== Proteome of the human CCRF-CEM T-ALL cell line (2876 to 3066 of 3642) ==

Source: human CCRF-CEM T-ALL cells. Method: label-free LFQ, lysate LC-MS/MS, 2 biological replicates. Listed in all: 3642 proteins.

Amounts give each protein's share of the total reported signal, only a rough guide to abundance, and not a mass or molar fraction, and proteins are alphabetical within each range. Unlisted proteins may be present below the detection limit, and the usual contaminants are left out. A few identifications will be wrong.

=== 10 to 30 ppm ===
- RNA demethylase ALKBH5 (ALKBH5)
- Chromatin modification-related protein MEAF6 (MEAF6)
- Corrinoid adenosyltransferase MMAB (MMAB)
- mRNA (2'-O-methyladenosine-N(6)-)-methyltransferase (PCIF1)
- Ras-related protein Rab-5B (RAB5B)
- Stearoyl-CoA desaturase (SCD)
- SH3 domain-binding protein 1 (SH3BP1)
- SLC35A4 upstream open reading frame protein (SLC35A4)
- Synapse-associated protein 1 (SYAP1)
- Translational activator of cytochrome c oxidase 1 (TACO1)
- Deubiquitinating protein VCPIP1 (VCPIP1)

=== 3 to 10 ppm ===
- Iron-sulfur clusters transporter ABCB7, mitochondrial (ABCB7)
- Alpha/beta hydrolase domain-containing protein 17B (ABHD17B)
- RAC-alpha serine/threonine-protein kinase (AKT1)
- RAC-beta serine/threonine-protein kinase (AKT2/AKT3)
- Chitobiosyldiphosphodolichol beta-mannosyltransferase (ALG1)
- Dolichyl-phosphate beta-glucosyltransferase (ALG5)
- Anaphase-promoting complex subunit 4 (ANAPC4)
- Anaphase-promoting complex subunit 5 (ANAPC5)
- Anoctamin-6 (ANO6)
- MICOS complex subunit MIC26 (APOO)
- Rho GTPase-activating protein 27 (ARHGAP27)
- Armadillo repeat-containing protein 1 (ARMC1)
- Asparagine synthetase [glutamine-hydrolyzing] (ASNS)
- Atlastin-2 (ATL2)
- BRI3-binding protein (BRI3BP/ARHGEF17)
- BRO1 domain-containing protein BROX (BROX)
- 18S rRNA (guanine-N(7))-methyltransferase (BUD23)
- C2 domain-containing protein 5 (C2CD5)
- UPF0489 protein C5orf22 (C5orf22)
- Uncharacterized protein C8orf88 (C8orf88)
- Mitochondrial potassium channel (CCDC51)
- Vacuolar fusion protein CCZ1 homolog (CCZ1/CCZ1B)
- Cell division cycle protein 23 homolog (CDC23)
- CDC42 small effector protein 2 (CDC42SE2)
- Borealin (CDCA8)
- Cyclin-dependent kinase 7 (CDK7/DCLK3)
- Threonylcarbamoyladenosine tRNA methylthiotransferase (CDKAL1)
- Centrosomal protein 43 (CEP43)
- Ceramide transfer protein (CERT1)
- Serine/threonine-protein kinase Chk1 (CHEK1)
- Charged multivesicular body protein 3 (CHMP3)
- Cleavage and polyadenylation specificity factor subunit 4 (CPSF4/CPSF4L)
- Pre-mRNA-splicing factor CWC22 homolog (CWC22)
- C-X-C chemokine receptor type 4 (CXCR4)
- DET1- and DDB1-associated protein 1 (DDA1)
- Probable ATP-dependent RNA helicase DHX37 (DHX37)
- Protein diaphanous homolog 2 (DIAPH2)
- DnaJ homolog subfamily C member 10 (DNAJC10)
- DnaJ homolog subfamily C member 5 (DNAJC5)
- Selenocysteine-specific elongation factor (EEFSEC)
- Eukaryotic translation initiation factor 4E type 2 (EIF4E2)
- Engulfment and cell motility protein 2 (ELMO2)
- Friend leukemia integration 1 transcription factor (FLI1)
- Fragile X messenger ribonucleoprotein 1 (FMR1)
- tRNA (cytidine(32)/guanosine(34)-2'-O)-methyltransferase (FTSJ1)
- FYN-binding protein 1 (FYB1)
- N-acetylgalactosamine kinase (GALK2)
- Golgi to ER traffic protein 4 homolog (GET4)
- Guanine nucleotide-binding protein subunit alpha-15 (GNA15)
- Nucleolar GTP-binding protein 2 (GNL2)
- Golgin subfamily B member 1 (GOLGB1)
- Vesicle transport protein GOT1B (GOLT1B)
- Golgi SNAP receptor complex member 1 (GOSR1)
- Golgi SNAP receptor complex member 2 (GOSR2)
- Genetic suppressor element 1 (GSE1)
- Transcription initiation factor IIA subunit 1 (GTF2A1)
- General transcription factor IIE subunit 1 (GTF2E1)
- Histone deacetylase 3 (HDAC3)
- Huntingtin-interacting protein 1-related protein (HIP1R)
- Inactive hydroxysteroid dehydrogenase-like protein 1 (HSDL1)
- Immunoglobulin superfamily member 8 (IGSF8)
- Integrator complex subunit 1 (INTS1)
- Integrator complex subunit 11 (INTS11)
- Integrator complex subunit 14 (INTS14)
- KRR1 small subunit processome component homolog (KRR1)
- L-2-hydroxyglutarate dehydrogenase, mitochondrial (L2HGDH)
- LIM domain and actin-binding protein 1 (LIMA1)
- Leucine-rich repeat and calponin homology domain-containing protein 4 (LRCH4)
- Dolichyl-diphosphooligosaccharide--protein glycosyltransferase subunit MAGT1 (MAGT1)
- Serine/threonine-protein kinase MARK2 (MARK2)
- MAP/microtubule affinity-regulating kinase 3 (MARK3)
- Methyl-CpG-binding protein 2 (MECP2)
- Mediator of RNA polymerase II transcription subunit 29 (MED29)
- Meiotic nuclear division protein 1 homolog (MND1)
- Adenylyltransferase and sulfurtransferase MOCS3 (MOCS3)
- Large ribosomal subunit protein uL18m (MRPL18)
- Large ribosomal subunit protein uL23m (MRPL23)
- Large ribosomal subunit protein bL32m (MRPL32)
- Large ribosomal subunit protein mL44 (MRPL44)
- Small ribosomal subunit protein mS25 (MRPS25)
- Small ribosomal subunit protein bS1m (MRPS28)
- ATP synthase F(0) complex subunit 8 (MT-ATP8)
- Serine/threonine-protein kinase mTOR (MTOR)
- SOSS complex subunit B1 (NABP2/NABP1)
- Asparaginyl-tRNA synthetase (NARS2)
- NBAS subunit of NRZ tethering complex (NBAS)
- Nuclear distribution protein nudE homolog 1 (NDE1/NDEL1)
- NADH dehydrogenase [ubiquinone] 1 alpha subcomplex subunit 2 (NDUFA2)
- NADH dehydrogenase [ubiquinone] 1 beta subcomplex subunit 1 (NDUFB1)
- NADH dehydrogenase [ubiquinone] 1 beta subcomplex subunit 6 (NDUFB6)
- NADH dehydrogenase [ubiquinone] flavoprotein 3, mitochondrial (NDUFV3)
- Nuclear factor of activated T-cells, cytoplasmic 3 (NFATC3)
- Neurogenic locus notch homolog protein 1 (NOTCH1)
- Nuclear receptor 2C2-associated protein (NR2C2AP)
- Nuclear respiratory factor 1 (NRF1)
- Kinetochore-associated protein NSL1 homolog (NSL1)
- Cytosolic 5'-nucleotidase 3A (NT5C3A)
- Nuclear ubiquitous casein and cyclin-dependent kinase substrate 1 (NUCKS1)
- Kinetochore protein Nuf2 (NUF2)
- ADP-ribose glycohydrolase OARD1 (OARD1)
- Origin recognition complex subunit 5 (ORC5)
- Prolyl 3-hydroxylase 1 (P3H1)
- P antigen family member 5 (PAGE5)
- Protein PAT1 homolog 1 (PATL1)
- PRKC apoptosis WT1 regulator protein (PAWR)
- Propionyl-CoA carboxylase alpha chain, mitochondrial (PCCA)
- Phosphatidylinositol 4-kinase alpha (PI4KA/PI4KAP2)
- Phosphatidylinositol-binding clathrin assembly protein (PICALM/SNAP91)
- 1-phosphatidylinositol 3-phosphate 5-kinase (PIKFYVE)
- PIN2/TERF1-interacting telomerase inhibitor 1 (PINX1/SOX7)
- DNA-directed RNA polymerase III subunit RPC5 (POLR3E)
- Serine/threonine-protein phosphatase 2A 56 kDa regulatory subunit epsilon isoform (PPP2R5E/PPP2R5B)
- Phosphoribosyltransferase domain-containing protein 1 (PRTFDC1)
- Proteasome activator complex subunit 4 (PSME4)
- Pituitary tumor-transforming gene 1 protein-interacting protein (PTTG1IP)
- Ras-related protein Rab-22A (RAB22A/RAB31)
- Ras-related protein Rab-32 (RAB32/RAB29/RAB38)
- Geranylgeranyl transferase type-2 subunit beta (RABGGTB)
- DNA repair protein RAD51 homolog 3 (RAD51C)
- Retinoic acid-induced protein 1 (RAI1)
- RNA guanine-N7 methyltransferase activating subunit (RAMAC)
- Ras association domain-containing protein 2 (RASSF2/RASSF4)
- RNA-binding protein 12B (RBM12B)
- RNA-binding protein 6 (RBM6)
- RNA-binding motif protein, X-linked 2 (RBMX2)
- Recombining binding protein suppressor of hairless (RBPJ)
- E3 ubiquitin-protein ligase RING1 (RING1)
- RNA ligase 1 (RLIG1)
- Ribonuclease T2 (RNASET2)
- E3 ubiquitin-protein ligase RNF113A (RNF113A/RNF113B)
- E3 ubiquitin-protein ligase RNF181 (RNF181)
- RPA-interacting protein (RPAIN)
- Pseudouridylate synthase RPUSD2 (RPUSD2)
- Ras-related GTP-binding protein C (RRAGC/RRAGD)
- Histone deacetylase complex subunit SAP130 (SAP130)
- Histone deacetylase complex subunit SAP30 (SAP30)
- Signal peptidase complex catalytic subunit SEC11C (SEC11C)
- Protein transport protein Sec24D (SEC24D)
- Protein sel-1 homolog 1 (SEL1L)
- Selenoprotein F (SELENOF)
- S-phase kinase-associated protein 2 (SKP2)
- SLAIN motif-containing protein 2 (SLAIN2)
- Electrogenic aspartate/glutamate antiporter SLC25A13, mitochondrial (SLC25A13)
- Stromal membrane-associated protein 2 (SMAP2)
- Vacuolar-sorting protein SNF8 (SNF8)
- Sterol O-acyltransferase 1 (SOAT1)
- Squalene monooxygenase (SQLE)
- STE20/SPS1-related proline-alanine-rich protein kinase (STK39)
- Syntaxin-4 (STX4)
- Syntaxin-7 (STX7)
- Syntaxin-8 (STX8)
- SUZ RNA-binding domain-containing (SZRD1)
- Transcription initiation factor TFIID subunit 7 (TAF7)
- Phosphatidate cytidylyltransferase, mitochondrial (TAMM41)
- TBC1 domain family member 13 (TBC1D13)
- Testis-expressed protein 30 (TEX30)
- Transcription factor AP-4 (TFAP4)
- Protein timeless homolog (TIMELESS)
- Protein TMED8 (TMED8)
- Thymosin beta-15B (TMSB15B/TMSB15A)
- 182 kDa tankyrase-1-binding protein (TNKS1BP1)
- DNA topoisomerase 3-alpha (TOP3A)
- Thymocyte selection-associated high mobility group box protein TOX (TOX/TOX2/TOX3)
- TRAF3-interacting JNK-activating modulator (TRAF3IP3)
- TP53-regulated inhibitor of apoptosis 1 (TRIAP1)
- U5 small nuclear ribonucleoprotein TSSC4 (TSSC4)
- Transcription termination factor 2 (TTF2)
- TELO2-interacting protein 1 homolog (TTI1)
- Upstream-binding protein 1 (UBP1)
- Protein unc-119 homolog B (UNC119B)
- Regulator of nonsense transcripts 3B (UPF3B)
- Vesicle-associated membrane protein 5 (VAMP5)
- Protein virilizer homolog (VIRMA)
- Vacuolar protein sorting-associated protein 18 homolog (VPS18)
- Vacuolar protein sorting-associated protein 37B (VPS37B)
- Vacuolar protein sorting-associated protein 45 (VPS45)
- Serine/threonine-protein kinase VRK3 (VRK3)
- WD repeat-containing protein 11 (WDR11)
- 3'-5' RNA helicase YTHDC2 (YTHDC2)
- Zinc finger CCCH domain-containing protein 7B (ZC3H7B)